GTF2H4, General transcription factor IIH subunit 4, Homo sapiens

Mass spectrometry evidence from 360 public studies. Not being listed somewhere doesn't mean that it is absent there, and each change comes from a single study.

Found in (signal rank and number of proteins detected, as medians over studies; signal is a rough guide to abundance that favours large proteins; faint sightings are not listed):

colon cancer cells — #690 of 6100 (1 study)
MDA-MB-231-LM2 cells — #1300 of 5600 (1 study)
SK-BR-3 cells — #1800 of 5600 (1 study)
mesangial cells — #2000 of 6800 (1 study)
jejunal enteroids — #2100 of 6700 (1 study)
DU145 cells — #2000 of 6000 (1 study)
Huh7 cells (Homo sapiens with MERS coronavirus) — #2200 of 6900 (1 study)
Flp-In T-REx 293 cells — #2400 of 8300 (1 study)
melanoma cells — #2400 of 7400 (1 study)
K029A cells — #2300 of 6600 (1 study)
Hep3B2.1-7 cells — #2300 of 6600 (1 study)
N/TERT-1 keratinocytes — #2500 of 6900 (1 study)
HCT-15 cells — #2200 of 5400 (1 study)
imBMEP-A cells — #1800 of 3500 (1 study)
Merkel cell carcinoma xenograft tumor (Homo sapiens with Mus musculus) — #3300 of 11000 (1 study)
AML cells — #2500 of 5800 (2 studies, 1700 to 3300)
kidney tubular epithelial cells — #3200 of 9200 (1 study)
SNU-423 cells — #2700 of 6600 (1 study)
1321N1 cells — #3500 of 11000 (1 study)
H460 cells — #2900 of 6500 (1 study)
Caco-2 cells — #2800 of 5900 (2 studies, 2700 to 3000)
bone marrow mesenchymal stem cells — #2800 of 5500 (2 studies, 1600 to 3900)
pancreatic cancer cells — #3200 of 7000 (2 studies, 3100 to 3200)
Caco-2 cells (Homo sapiens with Severe acute respiratory syndrome coronavirus 2) — #2900 of 5900 (2 studies, 2900 to 3000)
D283 Med cells — #3700 of 9600 (1 study)
valve interstitial cells — #3300 of 7600 (1 study)
SUM159PT cells — #2800 of 5600 (4 studies, 1600 to 3600)
RD cells — #3400 of 7700 (2 studies, 2900 to 3900)
WM239A cells — #3300 of 7200 (1 study)
MDA-MB-231 cells — #3100 of 6400 (13 studies, middle half 3000 to 3700)
SK-MEL-28 cells — #4100 of 11000 (1 study)
MIA PaCa-2 cells — #3100 of 6500 (6 studies, 2100 to 4000)
22Rv1 cells — #3400 of 7300 (1 study)
mobilized peripheral blood CD34+ cells — #3600 of 8300 (1 study)
Calu-3 cells — #3400 of 7400 (2 studies, 2500 to 4300)
COR-L24 cells — #3600 of 8500 (1 study)
K562 cells — #3300 of 6900 (14 studies, middle half 3000 to 3600)
DLD-1 cells — #3800 of 8900 (3 studies, 3600 to 4500)
MEL202 R625G-DEG cells — #3600 of 7900 (1 study)
MOLT-4 cells — #3100 of 6100 (1 study)
osteosarcoma cells — #3400 of 7100 (1 study)
lymphoma cell lines — #3900 of 9100 (1 study)
RH36 cells — #2600 of 4300 (1 study)
peripheral blood AML blasts — #3000 of 5500 (1 study)
BT-549 cells — #3400 of 7000 (1 study)
CD34+ hematopoietic stem/progenitor cells — #3400 of 7000 (1 study)
cultured cancer cells — #3700 of 8300 (1 study)
KM12L4a cells — #3100 of 5600 (1 study)
T24 cells — #3600 of 7700 (2 studies, 3200 to 4000)
tumor pericytes — #3100 of 5600 (1 study)
SU.86.86 cells — #3700 of 7900 (1 study)
A549-ACE2 cells (Homo sapiens with Severe acute respiratory syndrome coronavirus 2) — #3300 of 6300 (1 study)
MV4-11 cells — #3800 of 8400 (2 studies)
NCI-H1568 cells — #3500 of 7200 (1 study)
SNU-C5 cells (Homo sapiens with Escherichia coli) — #4000 of 9100 (1 study)
VCaP cells — #3500 of 7100 (1 study)
PANC-1 cells — #3900 of 8400 (3 studies, 3300 to 4000)
mesenchymal stem cells — #3700 of 7500 (1 study)
ARPE-19 cells — #3900 of 8300 (1 study)
NCI-H2030 cells — #3200 of 5600 (2 studies, 2500 to 3900)
CD4+ T cells — #3700 of 7700 (2 studies, 2900 to 4600)
SK-MEL-2 cells — #3400 of 6600 (1 study)
SaOS-2 cells — #3100 of 5400 (2 studies, 2600 to 3700)
HLE-B3 cells — #2900 of 4600 (1 study)
LNCaP cells — #3700 of 7400 (2 studies, 3100 to 4200)
HMC3 cells — #3900 of 8100 (2 studies, 2300 to 5400)
leukemic stem/progenitor cells — #3800 of 7800 (1 study)
HT-1080 cells — #4000 of 8500 (2 studies, 3100 to 4800)
T47D cells — #3300 of 5900 (3 studies, 2100 to 3900)
SCaBER cells — #3200 of 5400 (1 study)
NALM-6 cells — #3900 of 8100 (1 study)
HL-60 cells — #3300 of 5700 (3 studies, 1700 to 3800)
RKO cells — #3600 of 7000 (5 studies, 2200 to 4300)
MCF-7 cells — #3800 of 7600 (10 studies, middle half 3500 to 4100)
PSN1 cells — #4100 of 8900 (1 study)
A375 cells — #3900 of 8000 (4 studies, 2700 to 4600)
HT-29 cells — #4200 of 9100 (3 studies, 4200 to 4800)
Calu-3 cells (Homo sapiens with Severe acute respiratory syndrome coronavirus 2) — #3800 of 7400 (3 studies, 2700 to 4400)
giant cell tumor of bone cells — #3700 of 7000 (1 study)
TIG-3 cells — #3600 of 6700 (1 study)
cultured breast cell line — #3700 of 6900 (1 study)
HCT116 cells — #3600 of 6700 (16 studies, middle half 3200 to 4000)
osteoblasts — #3700 of 7100 (1 study)
hepatocytes — #2800 of 4100 (1 study)
KYSE-270 cells — #4000 of 8300 (1 study)
Huh7 cells (Homo sapiens with SARS coronavirus) — #3600 of 6500 (1 study)
germinal vesicle oocytes — #3500 of 6000 (1 study)
organotypic epidermis — #3700 of 6700 (1 study)
PC-3 cells — #3600 of 6500 (2 studies, 2400 to 4800)
patient-derived tumoroids — #3700 of 6600 (1 study)
SNU-C5 cells — #4000 of 8000 (1 study)
T cells — #3000 of 4400 (3 studies, 2700 to 3500)
liver sinusoidal endothelial cells — #3700 of 6800 (1 study)
trophectoderm-like cells — #4200 of 8600 (1 study)
peripheral blood leukemia cells — #3400 of 5600 (2 studies, 3000 to 3800)
MCF7 and T47D cells — #3900 of 7400 (1 study)
293T cells — #4000 of 7600 (1 study)
HepG2 cells — #3900 of 7400 (12 studies, middle half 3200 to 4300)
JHOC-5 cells — #3800 of 6900 (2 studies, 3500 to 4000)
SW1463 cells — #4200 of 8600 (1 study)
A549 cells (Homo sapiens with Influenza A virus) — #4300 of 8800 (2 studies, 3600 to 5000)
SEM cells — #4200 of 8100 (1 study)
intestinal epithelial cell monolayers — #3400 of 5500 (1 study)
293T cells (Homo sapiens with Severe acute respiratory syndrome coronavirus 2) — #4000 of 7600 (1 study)
ES-2 cells — #3200 of 4800 (1 study)
Huh7 cells — #4000 of 7400 (7 studies, 2400 to 5900)
Huh7 cells (Homo sapiens with Severe acute respiratory syndrome coronavirus 2) — #4000 of 7600 (1 study)
HEK293 cells — #4100 of 7700 (18 studies, middle half 3700 to 4600)
HAP1 cells — #3900 of 7100 (9 studies, middle half 3800 to 4400)
A2780 cells — #4100 of 7600 (2 studies, 3400 to 4700)
HEK293T cells — #4100 of 7700 (12 studies, middle half 3700 to 4500)
HMy2.C1R cells — #4100 of 7700 (1 study)
KM12 cells — #3900 of 6700 (1 study)
OV231 cells — #4000 of 7200 (1 study)
SW1990 cells — #3900 of 7000 (1 study)
TEX cells — #3900 of 6800 (1 study)
MEG-01 cells — #4000 of 7300 (2 studies, 3200 to 4800)
MCF10A cells — #4000 of 7200 (5 studies, 1600 to 4900)
A549-ACE2 cells — #3800 of 6300 (1 study)
NCI-H660 cells — #4600 of 9500 (1 study)
A549 cells (Homo sapiens with Human adenovirus C serotype 5) — #3600 of 5600 (1 study)
cholangiocytes — #4100 of 7500 (1 study)
SK-N-BE(2) cells — #4100 of 7600 (1 study)
colorectal cancer organoids — #3800 of 6400 (1 study)
prostate cancer cells — #4400 of 8400 (2 studies, 4300 to 4400)
OVCAR-3 cells — #4500 of 8700 (2 studies, 4200 to 4700)
ERα-CALUX cells — #3300 of 4700 (1 study)
jejunal mucosa — #3900 of 6400 (1 study)
glioma stem cells — #4500 of 8500 (2 studies, 3800 to 5100)
HFFF2 cells (Homo sapiens with Human betaherpesvirus 5) — #4000 of 6800 (1 study)
Jurkat cells — #4200 of 7500 (7 studies, 3600 to 4800)
MDA-MB-468 cells — #4000 of 6700 (3 studies, 1700 to 5500)
OE33 cells — #3600 of 5500 (1 study)
dentate gyrus — #3400 of 4900 (1 study)
BT-474 cells — #3800 of 6100 (3 studies, 1700 to 4200)
astrocytes — #3700 of 5600 (1 study)
A431 cells — #4400 of 7900 (3 studies, 2700 to 5100)
hepatic stellate cells — #3900 of 6400 (1 study)
OV81.2 cells — #4200 of 7200 (1 study)
iPSC-derived neurons — #4400 of 8100 (3 studies, 2900 to 5700)
endothelial colony forming cells — #4500 of 8300 (1 study)
HUVEC — #4600 of 8900 (2 studies, 4100 to 5200)
LX-2 cells — #4200 of 7300 (2 studies, 3700 to 4800)
fibroblasts (Homo sapiens with Murine respirovirus) — #4200 of 7300 (1 study)
LPS141 cells — #4000 of 6600 (1 study)
MFM223 and MDA-MB-231 cells — #4100 of 6900 (1 study)
Flp-In 293 cells — #4400 of 7700 (1 study)
astrocytes (Homo sapiens with Human immunodeficiency virus 1 with Severe acute respiratory syndrome coronavirus 2) — #3700 of 5600 (1 study)
fibroblasts — #4300 of 7500 (2 studies, 4300 to 4400)
BE(2)-C cells — #4300 of 7400 (1 study)
AC16 cells — #4000 of 6500 (2 studies, 3800 to 4300)
gastric cancer cell lines — #4400 of 7500 (1 study)
induced pluripotent stem cells — #4500 of 7900 (9 studies, middle half 3400 to 5100)
dermal microvascular endothelial cells — #4100 of 6500 (1 study)
hTERT RPE-1 cells — #4500 of 7800 (2 studies, 3200 to 5700)
DKFZ-BT40 cells — #3800 of 5600 (1 study)
U1 cells (Homo sapiens with Human immunodeficiency virus 1) — #4100 of 6400 (1 study)
pericytes — #4100 of 6500 (1 study)
proximal tubular epithelial cells — #4000 of 6400 (1 study)
astrocytes (Homo sapiens with Severe acute respiratory syndrome coronavirus 2) — #3800 of 5600 (1 study)
cerebral organoids — #4500 of 7800 (1 study)
LS174T cells — #3900 of 6000 (1 study)
ovarian clear cell carcinoma cells — #4000 of 6100 (1 study)
NCI-H292 cells — #3900 of 6000 (1 study)
MelJuSo cells — #4200 of 6700 (1 study)
OPM-2 cells — #4600 of 8100 (1 study)
HCCLM3 cells — #3900 of 5800 (1 study)
U2OS cells — #4400 of 7400 (9 studies, middle half 4100 to 4900)
OECM-1 cells — #4200 of 6700 (1 study)
iPSC-derived cardiomyocytes — #5400 of 11000 (1 study)
LM2 cells — #4400 of 7400 (1 study)
H441 cells — #4500 of 7600 (1 study)
SH-SY5Y cells — #4800 of 8400 (9 studies, middle half 4400 to 4800)
umbilical vein endothelial cells — #4200 of 6500 (1 study)
A-498 cells — #4500 of 7400 (1 study)
OCI-Ly1 cells — #4600 of 7900 (1 study)
A673 cells — #4100 of 6300 (1 study)
Ewing sarcoma cells — #4500 of 7300 (1 study)
MM.1S cells — #4600 of 7600 (2 studies, 4500 to 4700)
GAMG cells — #4300 of 6600 (1 study)
fibroblasts (Homo sapiens with Human betaherpesvirus 5) — #4400 of 6900 (1 study)
T-REx-293 cells — #5000 of 8900 (1 study)
LS180 cells — #5500 of 11000 (1 study)
LNCaP AI cells — #4300 of 6700 (1 study)
jejunal enterocytes — #4200 of 6200 (1 study)
BT-20 cells — #4800 of 8100 (1 study)
SW480 cells — #4600 of 7400 (6 studies, 3600 to 5300)
embryonic stem cells — #5000 of 9000 (3 studies, 3100 to 6500)
lentoid bodies — #5000 of 8700 (1 study)
NCI-H929 cells — #4900 of 8500 (1 study)
U-87 MG cells — #4700 of 7900 (2 studies, 4400 to 5100)
Ishikawa cells — #4400 of 6800 (1 study)
SW620 cells — #4400 of 6800 (3 studies, 3900 to 5300)
HaCaT cells — #5100 of 9000 (2 studies, 4400 to 5700)
OVCAR-8 cells — #4400 of 6600 (1 study)
pericytes (Homo sapiens with Human immunodeficiency virus 1 with Severe acute respiratory syndrome coronavirus 2) — #4300 of 6500 (1 study)
GP2d cells — #4200 of 6200 (1 study)
pericytes (Homo sapiens with Severe acute respiratory syndrome coronavirus 2) — #4300 of 6500 (1 study)
KG-1 cells — #4200 of 6000 (1 study)
HFFF-TERT fibroblasts (Homo sapiens with Human betaherpesvirus 5) — #4500 of 7000 (2 studies, 4100 to 5000)
foreskin fibroblasts — #5100 of 9000 (1 study)
DAOY cells — #4500 of 7000 (1 study)
cardiac endothelial cells — #5000 of 8400 (1 study)
1BR3-hTERT cells — #4700 of 7400 (1 study)
TT cells — #4900 of 8100 (1 study)
Ramos cells — #4500 of 6600 (1 study)
lung — #5200 of 8800 (3 studies, 1800 to 6900)
enteroids — #4400 of 6300 (1 study)
kidney endothelial cells — #5100 of 8500 (1 study)
U937 cells — #4500 of 6400 (1 study)
microglia — #4800 of 7200 (1 study)
A549 cells — #5000 of 8000 (7 studies, 3600 to 5400)
GSC456 glioblastoma stem cells — #4700 of 7000 (1 study)
lung endothelial cells — #5200 of 8500 (1 study)
skin tumor — #4500 of 6500 (1 study)
T-ALL cells — #4900 of 7500 (1 study)
HFFF2 cells — #4600 of 6700 (1 study)
iPSC-derived macrophages — #5400 of 9100 (1 study)
induced neurons — #5100 of 7800 (2 studies, 3800 to 6300)
BLM cells — #5000 of 7700 (1 study)
LP-1 cells — #5200 of 8100 (1 study)
ovarian tumor — #5200 of 8100 (2 studies, 4900 to 5500)
iPSC-derived neural cells — #5200 of 8300 (1 study)
skin organoid epidermis — #4900 of 7100 (1 study)
placenta barrier model — #4900 of 7200 (1 study)
HEK293 Flp-In cells — #5300 of 8400 (1 study)
brain endothelial cells — #5400 of 8500 (1 study)
aortic endothelial cells — #5400 of 8600 (1 study)
dermal fibroblasts — #5100 of 7500 (2 studies, 4400 to 5700)
KCNR cells — #5500 of 8700 (1 study)
cancer cell lines — #5000 of 7300 (1 study)
Mast97 cells — #5500 of 8700 (1 study)
JJN-3 cells — #5600 of 8400 (1 study)
NCI-H1975 cells — #5500 of 7900 (1 study)
MAST109 cells — #5800 of 8700 (1 study)
liver endothelial cells — #5800 of 8400 (1 study)
blood outgrowth endothelial cells — #5800 of 8300 (1 study)
embryoid bodies — #6500 of 9500 (1 study)

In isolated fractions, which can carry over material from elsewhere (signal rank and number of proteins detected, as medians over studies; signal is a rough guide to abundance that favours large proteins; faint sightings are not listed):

BEAS-2B cells, nucleus — #910 of 3600 (1 study)
HEK293 cells, chromatin — #1300 of 4500 (1 study)
naive pluripotent stem cells, chromatin — #1600 of 5600 (1 study)
metastatic melanoma tissue, extracellular vesicles — #1800 of 6000 (1 study)

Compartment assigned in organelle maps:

nucleus — U2OS cells, NCI-H1568 cells, NCI-H1975 cells, NCI-H2009 cells, NCI-H727 cells, Flp-In 293 cells, HEK293 cells, iNeurons, CFBE41o- cells
nucleosol — HCC827 cells, MCF7 cells, NCI-H322 cells

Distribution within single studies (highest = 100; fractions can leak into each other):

thyroid cancer cells 100, upper aerodigestive tract cancer cell lines 79, pancreas cancer cell lines 74, biliary tract cancer cell lines 73, down to haematopoietic and lymphoid cancer cell lines 47
K562 cells 100, MOLM-16 cells 98, NOMO-1 cells 44

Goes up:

human A549-ACE2 cells; SARS-CoV-2 infection (24 h) vs uninfected: 1.3× (n=2)
primary B cells isolated from human peripheral blood and cultured; EBV infection (4 days) vs uninfected: 1.5× (n=3)
brain microvessels isolated from post-mortem human cortex; development group (neonates and infants) vs children and adults: 3.3× (n=10)
laser-microdissected epithelial cells from human fallopian tube lesions and high-grade serous carcinoma; invasive carcinoma vs FOXJ1-negative epithelium: 1.5× (n=6)
crude chromatin fraction of human HEK293 cells; heat shock vs control: 2.4× (n=3)
crude chromatin fraction of human HEK293 cells; heat shock followed by recovery vs control: 2.1× (n=3)
human iPSC-derived cardiomyocytes; day 60 vs day 5 of maturation, cTnC D65A mutant: 3× (n=3)
human Ff-I01 iPSCs differentiated into hepatocyte-like cells in 2D culture; day 7 of differentiation vs day 0 iPSCs: 1.4× (n=3)
human K562 chronic myeloid leukemia cells and their imatinib-resistant derivative ImR; imatinib-resistant ImR vs parental K562, both drug-free: 1.3× (n=4)
lung tissue of non-small cell lung cancer patients; lung tumor vs normal tumor-adjacent tissue: 1.6× (n=25)
human PaTu-8988T pancreatic cancer cells; 5 uM brequinar (24 h) vs DMSO: 1.3× (n=3)
human ReNcell neural stem cells differentiated into neurons; day 18 vs day 0 of neuronal induction, 3D culture: 1.3× (n=2)
human SH-SY5Y neuroblastoma cells; FT671 vs DMSO, undifferentiated: quantified only in Undiff FT671 (n=3)

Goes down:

cultured human cancer cells carrying mutant p53 R273H; p53 and p62 double knockdown vs control shRNA: 1.7× (n=2)
human HCT116 cells; indisulam (24 h) vs DMSO: 1.7× (n=6)
human HT-29 colorectal adenocarcinoma cells; 50 µM mitragynine (24 h) vs DMSO vehicle: quantified only in vehicle control (n=5)
proliferative early-passage human IMR90 lung fibroblasts; Inflachromene (5 days) vs untreated: 1.9× (n=3)
proliferative early-passage human IMR90 lung fibroblasts; DMAG-17 (3 days) vs untreated: 1.6× (n=3)
induced hepatocytes differentiated from human iPSCs in culture vs human induced pluripotent stem cells; induced hepatocytes vs iPSCs, both control: quantified only in iPSC control (n=5)
H9 human embryonic stem cells differentiating into induced neurons by NGN2 induction; day 1 vs day 0 of neuronal differentiation: 1.7× (n=2)
H9 human embryonic stem cells differentiating into induced neurons by NGN2 induction; day 2 vs day 0 of neuronal differentiation: 1.9× (n=2)
H9 human embryonic stem cells differentiating into induced neurons by NGN2 induction; day 4 vs day 0 of neuronal differentiation: 1.6× (n=2)
H9 human embryonic stem cells differentiating into induced neurons by NGN2 induction; day 6 vs day 0 of neuronal differentiation: 1.4× (n=2); this study has 3 more such comparisons
human iPSC-derived cells carrying doxycycline-inducible NGN2, cultured feeder-free; day 7 of neuronal induction vs undifferentiated iPSCs: 1.5× (n=3)
human iPSC-derived endothelial cells vs human induced pluripotent stem cells; iPSC-derived endothelial cells (day 21) vs undifferentiated iPSCs: 2.6× (n=3)
human KOLF2.1J iPSCs differentiated into neurons in culture; day 7 of neuronal differentiation vs undifferentiated iPSCs: 1.8× (n=5)
human KOLF2.1J iPSCs differentiated into neurons in culture; day 10 of neuronal differentiation vs undifferentiated iPSCs: 2× (n=5)
human KOLF2.1J iPSCs differentiated into neurons in culture; day 14 of neuronal differentiation vs undifferentiated iPSCs: 2.3× (n=5)
human KOLF2.1J iPSCs differentiated into neurons in culture; day 21 of neuronal differentiation vs undifferentiated iPSCs: 2.4× (n=5)
human KOLF2.1J iPSCs differentiated into neurons in culture; day 28 of neuronal differentiation vs undifferentiated iPSCs: 2.1× (n=5)
lysosomes isolated by Lyso-IP from human K562 CRISPRi cells (total lysosomal extract); ATP6V1E1 knockdown vs non-targeting control: 1.6× (n=3)
human LM3 hepatocellular carcinoma cells; MALAT1 knockdown vs negative control: quantified only in control (n=3)
human LNCaP cells grown in charcoal-stripped serum medium; 10 nM R1881 vs ethanol vehicle: 1.6× (n=3)
human RD embryonal rhabdomyosarcoma cells; STAU1 knockdown vs control: 1.7× (n=3)
human ReNcell neural stem cells differentiated into neurons; day 8 vs day 0 of neuronal induction, 2D culture: 1.4× (n=2)
human SU-DHL-6 diffuse large B cell lymphoma cells; EZH2 inhibitor vs DMSO: 2.5× (n=4)

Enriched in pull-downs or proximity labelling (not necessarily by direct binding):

GFP-Trap pull-downs from doxycycline-induced human cells expressing GFP-tagged proteins; GFP-XPA wild type pull-down vs GFP alone, after UV-C: quantified only in XPA WT UV (n=4)
streptavidin bead pull-downs from lysates of differentiated human KM571 muscle cells; LNA phosphorothioate SSO pull-down vs beads alone: quantified only in LNA SSO (n=3)
pull-downs with recombinant AMP-Rlig1 from lysates of human HEK293 Rlig1-knockout cells vs pull-downs with beads alone from lysates of human HEK293 Rlig1-knockout cells; AMP-Rlig1 pull-down vs bead control, unstressed cells: 7.5× (n=3)
anti-GFP pull-downs from human MDA-MB-231 breast cancer cells stably expressing GFP or GFP-PRICKLE1; GFP-PRICKLE1 pull-down vs GFP alone: quantified only in GFP-PRICKLE1 (n=2)
streptavidin pull-downs of biotinylated proteins from human RKO cells expressing TurboID-TRIM52 vs streptavidin pull-downs of biotinylated proteins from human RKO cells expressing TurboID-EGFP; TurboID-TRIM52 pull-down vs TurboID-EGFP pull-down, both with epoxomicin: 2.9× (n=3)
anti-EdU/streptavidin pull-downs of repaired chromatin from hTert-immortalised human skin fibroblasts; UVC-irradiated EdU-labelled vs non-irradiated EdU-labelled: 4.8× (n=3)
anti-EdU/streptavidin pull-downs of repaired chromatin from hTert-immortalised human skin fibroblasts; UVC-irradiated EdU-labelled vs UVC-irradiated unlabelled: 2.9× (n=3)
pull-downs from nuclear and chromatin lysates of human THP-1 cells; CDK11 pull-down vs rabbit IgG, DMSO-treated cells: quantified only in CDK11 DMSO (n=3)
anti-GFP pull-downs from human U2OS (FRT) XPC-knockout cells expressing GFP-tagged proteins; XPC-GFP pull-down vs GFP-NLS pull-down, both UV-C irradiated: 28× (n=4)

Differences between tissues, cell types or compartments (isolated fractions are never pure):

Homo sapiens CD4+ T cells; nucleus vs cytosol, resting cells: 4.2× higher (n=3)
Homo sapiens HEK293F cells; nuclear fraction vs cytoplasmic fraction: 5.5× higher (n=4)
human neural stem cells; nucleus vs whole cell input: 1.7× higher (n=4)
human neural stem cells; nucleus vs cytosol: 1.8× higher (n=4)
Homo sapiens; RKO cells vs iPSCs: 2.3× higher (n=3)